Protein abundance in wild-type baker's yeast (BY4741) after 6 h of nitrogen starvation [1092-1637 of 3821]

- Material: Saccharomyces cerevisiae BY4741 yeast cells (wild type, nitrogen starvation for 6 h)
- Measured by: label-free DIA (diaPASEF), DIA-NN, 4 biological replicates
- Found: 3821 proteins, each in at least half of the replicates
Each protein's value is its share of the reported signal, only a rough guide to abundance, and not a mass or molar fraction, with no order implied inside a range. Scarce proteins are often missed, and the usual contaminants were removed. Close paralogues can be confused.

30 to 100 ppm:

| gene | description |
| --- | --- |
| AAT1 | Aspartate aminotransferase, mitochondrial |
| ABF1 | ARS-binding factor 1 |
| ACH1 | Acetyl-CoA hydrolase |
| ACP1 | Acyl carrier protein, mitochondrial |
| ADE8 | Phosphoribosylglycinamide formyltransferase |
| AFG3 | Mitochondrial inner membrane m-AAA protease component YTA10 |
| AIM24 | Altered inheritance of mitochondria protein 24, mitochondrial |
| AIM7 | Protein AIM7 |
| AKR1 | Palmitoyltransferase AKR1 |
| ALD3 | Aldehyde dehydrogenase [NAD(P)+] 2 |
| ALG12 | Dol-P-Man:Man(7)GlcNAc(2)-PP-Dol alpha-1,6-mannosyltransferase |
| ALG2 | Alpha-1,3/1,6-mannosyltransferase ALG2 |
| ALG5 | Dolichyl-phosphate beta-glucosyltransferase |
| AMD1 | AMP deaminase |
| AMD2 | Probable amidase |
| AOS1 | DNA damage tolerance protein RHC31 |
| APL2 | AP-1 complex subunit beta-1 |
| APL4 | AP-1 complex subunit gamma-1 |
| APL5 | AP-3 complex subunit delta |
| APN1 | Apurinic-apyrimidinic endonuclease 1 |
| APS1 | AP-1 complex subunit sigma-1 |
| ARA2 | D-arabinose 1-dehydrogenase |
| ARD1 | N-terminal acetyltransferase A complex catalytic subunit ARD1 |
| ARP4 | Actin-related protein 4 |
| ARP7 | Actin-related protein 7 |
| ARP9 | Actin-like protein ARP9 |
| ASF1 | Histone chaperone ASF1 |
| ATG21 | Autophagy-related protein 21 |
| ATG8 | Autophagy-related protein 8 |
| ATP11 | Protein ATP11, mitochondrial |
| ATP15 | ATP synthase subunit epsilon, mitochondrial |
| ATP19 | ATP synthase subunit K, mitochondrial |
| BAP2 | Leu/Val/Ile amino-acid permease |
| BCH1 | Protein BCH1 |
| BDF1 | Bromodomain-containing factor 1 |
| BDH2 | Probable diacetyl reductase [(R)-acetoin forming] 2 |
| BEM2 | GTPase-activating protein BEM2/IPL2 |
| BFR2 | Protein BFR2 |
| BNA5 | Kynureninase |
| BRE1 | E3 ubiquitin-protein ligase BRE1 |
| BRO1 | Vacuolar-sorting protein BRO1 |
| BRX1 | Ribosome biogenesis protein BRX1 |
| BUR6 | Negative cofactor 2 complex subunit alpha |
| BZZ1 | Protein BZZ1 |
| CAB1 | Pantothenate kinase CAB1 |
| CAB2 | Phosphopantothenate--cysteine ligase CAB2 |
| CAF16 | CCR4-associated factor 16 |
| CAP2 | F-actin-capping protein subunit beta |
| CBP3 | Protein CBP3, mitochondrial |
| CBP6 | Cytochrome B pre-mRNA-processing protein 6 |
| CCR4 | CCR4-Not complex 3'-5'-exoribonuclease subunit Ccr4 |
| CDC28 | Cyclin-dependent kinase 1 |
| CDC31 | Cell division control protein 31 |
| CDC39 | General negative regulator of transcription subunit 1 |
| CDC53 | Cell division control protein 53 |
| CDC73 | Cell division control protein 73 |
| CDC8 | Thymidylate kinase |
| CDC9 | DNA ligase 1 |
| CET1 | mRNA-capping enzyme subunit beta |
| CHS5 | Chitin biosynthesis protein CHS5 |
| CIR2 | Probable electron transfer flavoprotein-ubiquinone oxidoreductase, mitochondrial |
| CIT2 | Citrate synthase, peroxisomal |
| CKB1 | Casein kinase II subunit beta |
| CKB2 | Casein kinase II subunit beta' |
| CLP1 | mRNA cleavage and polyadenylation factor CLP1 |
| CMD1 | Calmodulin |
| CMS1 | Protein CMS1 |
| COA1 | Cytochrome c oxidase assembly factor 1 |
| COQ1 | Hexaprenyl pyrophosphate synthase, mitochondrial |
| COQ11 | MIOREX complex component 2 |
| COQ9 | Ubiquinone biosynthesis protein COQ9, mitochondrial |
| COX13 | Cytochrome c oxidase subunit 13, mitochondrial |
| COX15 | Heme A synthase COX15 |
| COX2 | Cytochrome c oxidase subunit 2 |
| COX5B | Cytochrome c oxidase subunit 5B, mitochondrial |
| COX6 | Cytochrome c oxidase subunit 6, mitochondrial |
| COX8 | Cytochrome c oxidase subunit 8, mitochondrial |
| COY1 | Protein CASP |
| CPR7 | Peptidyl-prolyl cis-trans isomerase CYP7 |
| CPT1 | Cholinephosphotransferase 1 |
| CSC1 | Calcium permeable stress-gated cation channel 1 |
| CSE1 | Importin alpha re-exporter |
| CTF4 | DNA polymerase alpha-binding protein |
| CTR9 | RNA polymerase-associated protein CTR9 |
| CWH41 | Mannosyl-oligosaccharide glucosidase |
| CYC3 | Holocytochrome-c synthase |
| CYC7 | Cytochrome c isoform 2 |
| CYM1 | Presequence protease, mitochondrial |
| CYT1 | Cytochrome c1, heme protein, mitochondrial |
| DBP10 | ATP-dependent RNA helicase DBP10 |
| DBP8 | ATP-dependent RNA helicase DBP8 |
| DBP9 | ATP-dependent RNA helicase DBP9 |
| DCG1 | Protein DCG1 |
| DCP2 | m7GpppN-mRNA hydrolase |
| DDP1 | Diphosphoinositol polyphosphate phosphohydrolase DDP1 |
| DIS3 | Exosome complex exonuclease DIS3 |
| DJP1 | DnaJ-like protein 1 |
| DLD2 | D-2-hydroxyglutarate--pyruvate transhydrogenase DLD2 |
| DNA2 | DNA replication ATP-dependent helicase/nuclease DNA2 |
| DNF1 | Phospholipid-transporting ATPase DNF1 |
| DOG2 | 2-deoxyglucose-6-phosphate phosphatase 2 |
| DPB4 | DNA polymerase epsilon subunit D |
| DRS1 | ATP-dependent RNA helicase DRS1 |
| DSL1 | Protein transport protein DSL1 |
| EBP2 | rRNA-processing protein EBP2 |
| ECM15 | UPF0045 protein ECM15 |
| ECM29 | Proteasome component ECM29 |
| ECM31 | 3-methyl-2-oxobutanoate hydroxymethyltransferase |
| ECM38 | Glutathione hydrolase proenzyme |
| ECM5 | Protein ECM5 |
| EFM5 | Protein-lysine N-methyltransferase EFM5 |
| EFR3 | Protein EFR3 |
| EGD1 | Nascent polypeptide-associated complex subunit beta-1 |
| EHD3 | Small ribosomal subunit protein mS47 |
| ELO3 | Fatty acid elongase 3 |
| ELP3 | Elongator complex protein 3 |
| EMC4 | ER membrane protein complex subunit 4 |
| EMP24 | Endosomal protein P24B |
| ENP1 | Essential nuclear protein 1 |
| ENT1 | Epsin-1 |
| ENT2 | Epsin-2 |
| EPS1 | ER-retained PMA1-suppressing protein 1 |
| ERB1 | Ribosome biogenesis protein ERB1 |
| ERD2 | ER lumen protein-retaining receptor |
| ERG1 | Squalene epoxidase ERG1 |
| ERG11 | Lanosterol 14-alpha demethylase CYP51 |
| ERG28 | Ergosterol biosynthetic protein 28 |
| ERG5 | C-22 sterol desaturase ERG5 |
| ERP1 | Protein ERP1 |
| ERV41 | ER-derived vesicles protein ERV41 |
| ERV46 | ER-derived vesicles protein ERV46 |
| ESF1 | Pre-rRNA-processing protein ESF1 |
| ESS1 | Peptidyl-prolyl cis-trans isomerase ESS1 |
| EXG2 | Glucan 1,3-beta-glucosidase 2 |
| FAP7 | Adenylate kinase isoenzyme 6 homolog FAP7 |
| FAT1 | Very long-chain fatty acid transport protein |
| FBP26 | Fructose-2,6-bisphosphatase |
| FES1 | Hsp70 nucleotide exchange factor FES1 |
| FMP16 | Protein FMP16, mitochondrial |
| FOL1 | Folic acid synthesis protein FOL1 |
| FOL2 | GTP cyclohydrolase 1 |
| GAS3 | Probable 1,3-beta-glucanosyltransferase GAS3 |
| GCD14 | tRNA (adenine(58)-N(1))-methyltransferase catalytic subunit TRM61 |
| GCD2 | Translation initiation factor eIF2B subunit delta |
| GCN3 | Translation initiation factor eIF2B subunit alpha |
| GDA1 | Guanosine-diphosphatase |
| GEA2 | ARF guanine-nucleotide exchange factor 2 |
| GET1 | Golgi to ER traffic protein 1 |
| GGA1 | ADP-ribosylation factor-binding protein GGA1 |
| GIM4 | Prefoldin subunit 2 |
| GLO4 | Hydroxyacylglutathione hydrolase, mitochondrial |
| GNA1 | Glucosamine 6-phosphate N-acetyltransferase |
| GOS1 | Golgi SNAP receptor complex member 1 |
| GPA2 | Guanine nucleotide-binding protein alpha-2 subunit |
| GPI1 | Phosphatidylinositol N-acetylglucosaminyltransferase subunit GPI1 |
| GPM2 | Phosphoglycerate mutase 2 |
| GPT2 | Glycerol-3-phosphate O-acyltransferase 2 |
| GPX2 | Glutathione peroxidase-like peroxiredoxin 2 |
| GSH1 | Glutamate--cysteine ligase |
| GSP2 | GTP-binding nuclear protein GSP2/CNR2 |
| GSY1 | Glycogen [starch] synthase isoform 1 |
| GTS1 | Protein GTS1 |
| HAT2 | Histone acetyltransferase type B subunit 2 |
| HBN1 | Putative nitroreductase HBN1 |
| HEM1 | 5-aminolevulinate synthase, mitochondrial |
| HEM13 | Oxygen-dependent coproporphyrinogen-III oxidase |
| HEM14 | Protoporphyrinogen oxidase |
| HGH1 | Protein HGH1 |
| HMG1 | 3-hydroxy-3-methylglutaryl-coenzyme A reductase 1 |
| HMT1 | Protein arginine N-methyltransferase 1 |
| HOC1 | Putative glycosyltransferase HOC1 |
| HOG1 | Mitogen-activated protein kinase HOG1 |
| HRB1 | Serine/arginine (SR)-type shuttling mRNA binding protein HRB1 |
| HRK1 | Serine/threonine-protein kinase HRK1 |
| HUB1 | Ubiquitin-like modifier HUB1 |
| HXT1 | Low-affinity glucose transporter HXT1 |
| IDP3 | Isocitrate dehydrogenase [NADP] |
| IKI3 | Elongator complex protein 1 |
| IMH1 | Golgin IMH1 |
| IMO32 | Probable alcohol acetyltransferase |
| INO80 | Chromatin-remodeling ATPase INO80 |
| INP53 | Polyphosphatidylinositol phosphatase INP53 |
| IOC2 | ISWI one complex protein 2 |
| IPI3 | Pre-rRNA-processing protein IPI3 |
| IST2 | Increased sodium tolerance protein 2 |
| ISW1 | ISWI chromatin-remodeling complex ATPase ISW1 |
| JEM1 | DnaJ-like chaperone JEM1 |
| JIP5 | WD repeat-containing protein JIP5 |
| KAP104 | Importin subunit beta-2 |
| KAP120 | Importin beta-like protein KAP120 |
| KAP95 | Importin subunit beta-1 |
| KAR5 | Nuclear fusion protein KAR5 |
| KEL1 | Kelch repeat-containing protein 1 |
| KRE2 | Glycolipid 2-alpha-mannosyltransferase |
| KRI1 | Protein KRI1 |
| KTI12 | Protein KTI12 |
| LAS17 | Proline-rich protein LAS17 |
| LCD1 | DNA damage checkpoint protein LCD1 |
| LEU9 | 2-isopropylmalate synthase 2, mitochondrial |
| LHS1 | Heat shock protein 70 homolog LHS1 |
| LSB1 | LAS seventeen-binding protein 1 |
| LSB5 | LAS seventeen-binding protein 5 |
| LSO2 | Protein LSO2 |
| MAE1 | NAD-dependent malic enzyme, mitochondrial |
| MAK21 | Ribosome biogenesis protein MAK21 |
| MAK5 | ATP-dependent RNA helicase MAK5 |
| MAM33 | Mitochondrial acidic protein MAM33 |
| MCM4 | DNA replication licensing factor MCM4 |
| MCX1 | ATP-dependent clpX-like chaperone, mitochondrial |
| MCY1 | Putative mitochondrial cysteine synthase |
| MDH2 | Malate dehydrogenase, cytoplasmic |
| MDM20 | N-terminal acetyltransferase B complex subunit MDM20 |
| MDN1 | Midasin |
| MDY2 | Ubiquitin-like protein MDY2 |
| MEP2 | Ammonium transporter MEP2 |
| MET12 | Methylenetetrahydrofolate reductase 1 |
| MET2 | Homoserine O-acetyltransferase |
| MET7 | Folylpolyglutamate synthase |
| MGM101 | Mitochondrial genome maintenance protein MGM101 |
| MHO1 | MEMO1 family protein MHO1 |
| MIC12 | MICOS complex subunit MIC12 |
| MIL1 | Probable lipase MIL1 |
| MLP1 | Protein MLP1 |
| MMS2 | Ubiquitin-conjugating enzyme variant MMS2 |
| MNN1 | Alpha-1,3-mannosyltransferase MNN1 |
| MNN10 | Probable alpha-1,6-mannosyltransferase MNN10 |
| MNN2 | Alpha-1,2-mannosyltransferase MNN2 |
| MPD2 | Protein disulfide isomerase MPD2 |
| MPM1 | Mitochondrial peculiar membrane protein 1 |
| MRN1 | RNA-binding protein MRN1 |
| MRP51 | Small ribosomal subunit protein bS1m |
| MRP7 | Large ribosomal subunit protein bL27m |
| MRPL1 | Large ribosomal subunit protein uL1m |
| MRPL28 | Large ribosomal subunit protein mL40 |
| MRPL3 | Large ribosomal subunit protein mL44 |
| MRS6 | Rab proteins geranylgeranyltransferase component A |
| MRX9 | MIOREX complex component 9 |
| MSC3 | Meiotic sister-chromatid recombination protein 3 |
| MSC7 | Putative aldehyde dehydrogenase-like protein YHR039C |
| MSP1 | Outer mitochondrial transmembrane helix translocase |
| MSS51 | Protein MSS51, mitochondrial |
| MVP1 | Sorting nexin MVP1 |
| MYO1 | Myosin-1 |
| MYO5 | Myosin-5 |
| NAN1 | NET1-associated nuclear protein 1 |
| NAS2 | Probable 26S proteasome regulatory subunit p27 |
| NAS6 | Probable 26S proteasome regulatory subunit p28 |
| NBR9 | Endonuclease NBR9 |
| NCA2 | Nuclear control of ATPase protein 2 |
| NET1 | Nucleolar protein NET1 |
| NFU1 | NifU-like protein, mitochondrial |
| NGR1 | Negative growth regulatory protein NGR1 |
| NIC96 | Nucleoporin NIC96 |
| NIP7 | 60S ribosome subunit biogenesis protein NIP7 |
| NMD3 | 60S ribosomal export protein NMD3 |
| NOG1 | Nucleolar GTP-binding protein 1 |
| NOP13 | Nucleolar protein 13 |
| NOP7 | Pescadillo homolog |
| NOP9 | Nucleolar protein 9 |
| NOT3 | General negative regulator of transcription subunit 3 |
| NRD1 | Protein NRD1 |
| NRK1 | Nicotinamide riboside kinase |
| NSG1 | Protein NSG1 |
| NSG2 | Protein NSG2 |
| NSP1 | Nucleoporin NSP1 |
| NUC1 | Mitochondrial nuclease |
| NUP133 | Nucleoporin NUP133 |
| NUP145 | Nucleoporin NUP145 |
| NUP159 | Nucleoporin NUP159 |
| NUP170 | Nucleoporin NUP170 |
| NUP188 | Nucleoporin NUP188 |
| NUP60 | Nucleoporin NUP60 |
| ODC2 | Mitochondrial 2-oxodicarboxylate carrier 2 |
| OPI10 | Protein OPI10 |
| OSH2 | Oxysterol-binding protein homolog 2 |
| OSH6 | Oxysterol-binding protein homolog 6 |
| OSM1 | Fumarate reductase 2 |
| OST2 | Dolichyl-diphosphooligosaccharide--protein glycosyltransferase subunit OST2 |
| OST3 | Dolichyl-diphosphooligosaccharide--protein glycosyltransferase subunit 3 |
| PAF1 | RNA polymerase II-associated protein 1 |
| PAM16 | Mitochondrial import inner membrane translocase subunit TIM16 |
| PAM17 | Presequence translocated-associated motor subunit PAM17, mitochondrial |
| PAN6 | Pantoate--beta-alanine ligase |
| PBN1 | Protein PBN1 |
| PBS2 | MAP kinase kinase PBS2 |
| PCC1 | EKC/KEOPS complex subunit PCC1 |
| PDR12 | ATP-dependent permease PDR12 |
| PDR17 | Phosphatidylinositol transfer protein PDR17 |
| PDR5 | Pleiotropic ABC efflux transporter of multiple drugs |
| PDS5 | Sister chromatid cohesion protein PDS5 |
| PDX3 | Pyridoxamine 5'-phosphate oxidase |
| PEP1 | Vacuolar protein sorting/targeting protein VPS10 |
| PEP7 | Vacuolar segregation protein PEP7 |
| PER33 | Pore and endoplasmic reticulum protein of 33 kDa |
| PEX13 | Peroxisomal membrane protein PEX13 |
| PGC1 | Phosphatidylglycerol phospholipase C |
| PHO85 | Cyclin-dependent protein kinase PHO85 |
| PHO91 | Low-affinity phosphate transporter PHO91 |
| PHR1 | Deoxyribodipyrimidine photo-lyase, mitochondrial |
| PIN4 | RNA-binding protein PIN4 |
| PLB1 | Lysophospholipase 1 |
| PLP2 | Phosducin-like protein 2 |
| PMA2 | Plasma membrane ATPase 2 |
| PMT6 | Dolichyl-phosphate-mannose--protein mannosyltransferase 6 |
| PNT1 | Pentamidine resistance factor, mitochondrial |
| POL1 | DNA polymerase alpha catalytic subunit A |
| POS5 | NADH kinase POS5, mitochondrial |
| PPN1 | Endopolyphosphatase |
| PPT1 | Serine/threonine-protein phosphatase T |
| PRO1 | Glutamate 5-kinase |
| PSE1 | Importin subunit beta-3 |
| PSP2 | Protein PSP2 |
| PTC3 | Protein phosphatase 2C homolog 3 |
| PTH2 | Peptidyl-tRNA hydrolase 2 |
| PTK2 | Serine/threonine-protein kinase PTK2/STK2 |
| PUF2 | mRNA-binding protein PUF2 |
| PUF3 | mRNA-binding protein PUF3 |
| PUP3 | Proteasome subunit beta type-3 |
| PUS7 | Multisubstrate pseudouridine synthase 7 |
| PWP2 | Periodic tryptophan protein 2 |
| PYK2 | Pyruvate kinase 2 |
| QCR7 | Cytochrome b-c1 complex subunit 7, mitochondrial |
| QDR2 | Quinidine resistance protein 2 |
| QNS1 | Glutamine-dependent NAD(+) synthetase |
| RAD23 | UV excision repair protein RAD23 |
| RBG1 | Ribosome-interacting GTPase 1 |
| RBK1 | Ribokinase |
| RCL1 | rRNA processing protein RCL1 |
| RCN2 | Regulator of calcineurin 2 |
| RDI1 | Rho GDP-dissociation inhibitor |
| REE1 | Regulation of enolase protein 1 |
| REH1 | Cytoplasmic 60S subunit biogenesis factor REH1 |
| REP1 | Partitioning protein REP1 |
| RFA2 | Replication factor A protein 2 |
| RFC1 | Replication factor C subunit 1 |
| RFC3 | Replication factor C subunit 3 |
| RFC5 | Replication factor C subunit 5 |
| RIP1 | Cytochrome b-c1 complex subunit Rieske, mitochondrial |
| RIX7 | Ribosome biogenesis ATPase RIX7 |
| RKI1 | Ribose-5-phosphate isomerase |
| RLP7 | Ribosome biogenesis protein RLP7 |
| RNQ1 | [PIN+] prion protein RNQ1 |
| RNR1 | Ribonucleoside-diphosphate reductase large chain 1 |
| RPA12 | DNA-directed RNA polymerase I subunit RPA12 |
| RPA43 | DNA-directed RNA polymerase I subunit RPA43 |
| RPB3 | DNA-directed RNA polymerase II subunit RPB3 |
| RPF2 | Ribosome biogenesis protein RPF2 |
| RPL15B | Large ribosomal subunit protein eL15B |
| RPL24B | Large ribosomal subunit protein eL24B |
| RPL37B | Large ribosomal subunit protein eL37B |
| RPL9B | Large ribosomal subunit protein uL6B |
| RPN3 | 26S proteasome regulatory subunit RPN3 |
| RPO31 | DNA-directed RNA polymerase III subunit RPC1 |
| RPS14B | Small ribosomal subunit protein uS11B |
| RPS21A | Small ribosomal subunit protein eS21A |
| RPT4 | 26S proteasome subunit RPT4 |
| RQC2 | Ribosome quality control complex subunit 2 |
| RRB1 | Ribosome assembly protein RRB1 |
| RRF1 | Ribosome-recycling factor, mitochondrial |
| RRP3 | ATP-dependent rRNA helicase RRP3 |
| RRP42 | Exosome complex component RRP42 |
| RRP45 | Exosome complex component RRP45 |
| RRP9 | Ribosomal RNA-processing protein 9 |
| RSA3 | Ribosome assembly protein 3 |
| RSC58 | Chromatin structure-remodeling complex protein RSC58 |
| RSC9 | Chromatin structure-remodeling complex subunit RSC9 |
| RSM19 | Small ribosomal subunit protein uS19m |
| RSM23 | Small ribosomal subunit protein mS29 |
| RSM25 | Small ribosomal subunit protein mS23 |
| RSM7 | Small ribosomal subunit protein uS7m |
| RSN1 | Uncharacterized protein RSN1 |
| RTF1 | RNA polymerase-associated protein RTF1 |
| RTS1 | Serine/threonine-protein phosphatase 2A 56 kDa regulatory subunit delta isoform |
| RTT103 | Regulator of Ty1 transposition protein 103 |
| RVS167 | Reduced viability upon starvation protein 167 |
| SAM50 | Sorting assembly machinery 50 kDa subunit |
| SBH1 | Protein transport protein SBH1 |
| SBH2 | Protein transport protein SBH2 |
| SCO1 | Protein SCO1, mitochondrial |
| SCW4 | Probable family 17 glucosidase SCW4 |
| SDH3 | Succinate dehydrogenase [ubiquinone] cytochrome b subunit, mitochondrial |
| SDO1 | Ribosome maturation protein SDO1 |
| SDS23 | Protein SDS23 |
| SEC1 | Protein transport protein SEC1 |
| SEC10 | Exocyst complex component SEC10 |
| SEC16 | COPII coat assembly protein SEC16 |
| SEC65 | Signal recognition particle subunit SEC65 |
| SEC66 | Translocation protein SEC66 |
| SEC9 | Protein transport protein SEC9 |
| SED4 | Putative guanine nucleotide-exchange factor SED4 |
| SEG1 | Eisosome protein SEG1 |
| SER2 | Phosphoserine phosphatase |
| SEY1 | Protein SEY1 |
| SFB2 | SED5-binding protein 2 |
| SFT2 | Protein transport protein SFT2 |
| SGN1 | RNA-binding protein SGN1 |
| SGT1 | Protein SGT1 |
| SHE3 | SWI5-dependent HO expression protein 3 |
| SHR3 | Secretory component protein SHR3 |
| SHS1 | Seventh homolog of septin 1 |
| SIL1 | Nucleotide exchange factor SIL1 |
| SKI3 | Superkiller protein 3 |
| SKI6 | Exosome complex component SKI6 |
| SKI8 | Antiviral protein SKI8 |
| SLM1 | Phosphatidylinositol 4,5-bisphosphate-binding protein SLM1 |
| SLU7 | Pre-mRNA-splicing factor SLU7 |
| SLY1 | Protein SLY1 |
| SMB1 | Small nuclear ribonucleoprotein-associated protein B |
| SMC3 | Structural maintenance of chromosomes protein 3 |
| SMD1 | Small nuclear ribonucleoprotein Sm D1 |
| SMD3 | Small nuclear ribonucleoprotein Sm D3 |
| SNC1 | Synaptobrevin homolog 1 |
| SNQ2 | Protein SNQ2 |
| SOL1 | 6-phosphogluconolactonase-like protein 1 |
| SOL2 | 6-phosphogluconolactonase-like protein 2 |
| SPA2 | Protein SPA2 |
| SPC1 | Signal peptidase complex subunit 1 |
| SPC110 | Spindle pole body component 110 |
| SPC19 | DASH complex subunit SPC19 |
| SPC2 | Signal peptidase complex subunit 2 |
| SPC3 | Signal peptidase complex subunit 3 |
| SPE4 | Spermine synthase SPE4 |
| SPN1 | Transcription factor SPN1 |
| SRP21 | Signal recognition particle subunit SRP21 |
| SRP72 | Signal recognition particle subunit SRP72 |
| SRY1 | L-threo-3-hydroxyaspartate ammonia-lyase |
| SSA3 | Heat shock protein SSA3 |
| SSQ1 | Iron-sulfur cluster biogenesis chaperone, mitochondrial |
| STE11 | Serine/threonine-protein kinase STE11 |
| STE23 | A-factor-processing enzyme |
| STH1 | Nuclear protein STH1/NPS1 |
| STR2 | Cystathionine gamma-synthase |
| STV1 | V-type proton ATPase subunit a, Golgi isoform |
| SUB1 | RNA polymerase II transcriptional coactivator SUB1 |
| SUR2 | Sphingolipid C4-hydroxylase SUR2 |
| SUR7 | Protein SUR7 |
| SVF1 | Ceramide-binding protein SVF1 |
| SVL3 | Styryl dye vacuolar localization protein 3 |
| SVP26 | Protein SVP26 |
| SXM1 | Importin beta SMX1 |
| SYH1 | SMY2 homolog 2 |
| TAE1 | Alpha N-terminal protein methyltransferase 1 |
| TAF12 | SAGA complex/transcription factor TFIID complex subunit TAF12 |
| TAF5 | SAGA complex/transcription factor TFIID complex subunit TAF5 |
| TAN1 | tRNA acetyltransferase TAN1 |
| TAP42 | Type 2A phosphatase-associated protein 42 |
| TCD2 | tRNA threonylcarbamoyladenosine dehydratase 2 |
| TDA10 | Probable ATP-dependent kinase TDA10 |
| TED1 | Protein TED1 |
| TES1 | Peroxisomal acyl-coenzyme A thioester hydrolase 1 |
| TGL1 | Sterol esterase TGL1 |
| TIF4632 | Eukaryotic initiation factor 4F subunit p130 |
| TIM50 | Mitochondrial import inner membrane translocase subunit TIM50 |
| TMA108 | Protein TMA108 |
| TMA22 | Translation machinery-associated protein 22 |
| TMA64 | Translation machinery-associated protein 64 |
| TOA1 | Transcription initiation factor IIA large subunit |
| TOM71 | Protein TOM71 |
| TOP2 | DNA topoisomerase 2 |
| TOR2 | Serine/threonine-protein kinase TOR2 |
| TOS1 | Probable circularly permuted 1,3-beta-glucanase TOS1 |
| TRF5/PAP2 | Poly(A) RNA polymerase protein 1 |
| TRM3 | tRNA (guanosine(18)-2'-O)-methyltransferase |
| TRM5 | tRNA (guanine(37)-N(1))-methyltransferase |
| TRP4 | Anthranilate phosphoribosyltransferase |
| TSR1 | Ribosome biogenesis protein TSR1 |
| TSR4 | 20S rRNA accumulation protein 4 |
| TUM1 | Thiosulfate sulfurtransferase TUM1 |
| TWF1 | Twinfilin-1 |
| TY2B-LR1/TY2B-DR3/TY2B-DR1/… | Transposon Ty2-LR1 Gag-Pol polyprotein |
| TYW1 | S-adenosyl-L-methionine-dependent tRNA 4-demethylwyosine synthase |
| UBA4 | Adenylyltransferase and sulfurtransferase UBA4 |
| UBC4 | Ubiquitin-conjugating enzyme E2 4 |
| UBP1 | Ubiquitin carboxyl-terminal hydrolase 1 |
| UBP15 | Ubiquitin carboxyl-terminal hydrolase 15 |
| UBP2 | Ubiquitin carboxyl-terminal hydrolase 2 |
| UBR1 | E3 ubiquitin-protein ligase UBR1 |
| UFD2 | E4 ubiquitin-protein ligase UFD2 |
| UIP4 | ULP1-interacting protein 4 |
| URA8 | CTP synthase 2 |
| URB1 | Nucleolar pre-ribosomal-associated protein 1 |
| UTP10 | U3 small nucleolar RNA-associated protein 10 |
| UTP13 | U3 small nucleolar RNA-associated protein 13 |
| UTP20 | U3 small nucleolar RNA-associated protein 20 |
| UTP21 | U3 small nucleolar RNA-associated protein 21 |
| UTP22 | U3 small nucleolar RNA-associated protein 22 |
| UTP4 | U3 small nucleolar RNA-associated protein 4 |
| UTP8 | U3 small nucleolar RNA-associated protein 8 |
| UTR4 | Enolase-phosphatase E1 |
| VAN1 | Mannan polymerase I complex VAN1 subunit |
| VCX1 | Vacuolar calcium ion transporter |
| VMA9 | V-type proton ATPase subunit e |
| VPS24 | Vacuolar protein-sorting-associated protein 24 |
| VPS4 | Vacuolar protein sorting-associated protein 4 |
| VPS5 | Vacuolar protein sorting-associated protein 5 |
| VPS75 | Vacuolar protein sorting-associated protein 75 |
| VRP1 | Verprolin |
| VSB1 | Vacuolar basic amino acid transporter VSB1 |
| VTI1 | t-SNARE VTI1 |
| WWM1 | WW domain-containing protein WWM1 |
| XPT1 | Xanthine phosphoribosyltransferase 1 |
| YAK1 | Dual specificity protein kinase YAK1 |
| YCF1 | Metal resistance protein YCF1 |
| YCH1 | CDC25-like phosphatase YCH1 |
| YCR090C | UPF0587 protein YCR090C |
| YDL109C | Putative lipase YDL109C |
| YDL144C | Uncharacterized protein YDL144C |
| YDR061W | Uncharacterized ABC transporter ATP-binding protein YDR061W |
| YDR391C | Uncharacterized protein YDR391C |
| YER010C | 4-hydroxy-4-methyl-2-oxoglutarate aldolase |
| YER134C | Putative magnesium-dependent phosphatase YER134C |
| YGL108C | Uncharacterized protein YGL108C |
| YGR026W | Uncharacterized membrane protein YGR026W |
| YHR112C | Uncharacterized trans-sulfuration enzyme YHR112C |
| YHR127W | Uncharacterized protein YHR127W |
| YHR138C | Uncharacterized protein YHR138C |
| YIL108W | Putative zinc metalloproteinase YIL108W |
| YIM1 | Protein YIM1 |
| YIR035C | Uncharacterized oxidoreductase YIR035C |
| YJR142W | Uncharacterized protein YJR142W |
| YJU3 | Monoglyceride lipase |
| YKL091C | CRAL-TRIO domain-containing protein YKL091C |
| YKL100C | Probable intramembrane protease YKL100C |
| YKR070W | Mitochondrial hydrolase YKR070W |
| YLH47 | LETM1 domain-containing protein YLH47, mitochondrial |
| YLR126C | Putative glutamine amidotransferase YLR126C |
| YLR462W | Putative uncharacterized protein YLR462W |
| YME1 | Mitochondrial inner membrane i-AAA protease supercomplex subunit YME1 |
| YME2 | Mitochondrial escape protein 2 |
| YML079W | Uncharacterized protein YML079W |
| YML6 | Large ribosomal subunit protein uL4m |
| YMR178W | Uncharacterized protein YMR178W |
| YNL035C | Uncharacterized WD repeat-containing protein YNL035C |
| YNL108C | Uncharacterized protein YNL108C |
| YNL115C | Uncharacterized vacuolar membrane protein YNL115C |
| YNL194C | Uncharacterized plasma membrane protein YNL194C |
| YOR289W | Uncharacterized protein YOR289W |
| YPD1 | Phosphorelay intermediate protein YPD1 |
| YPK3 | Serine/threonine-protein kinase YPK3 |
| YPQ1 | Vacuolar lysine transporter YPQ1 |
| YRB2 | Ran-specific GTPase-activating protein 2 |
| YRO2 | Protein YRO2 |
| YSC84 | Protein YSC84 |
| YSP3 | Subtilisin-like protease 3 |
| YTA12 | Mitochondrial inner membrane m-AAA protease component YTA12 |
| YTM1 | Ribosome biogenesis protein YTM1 |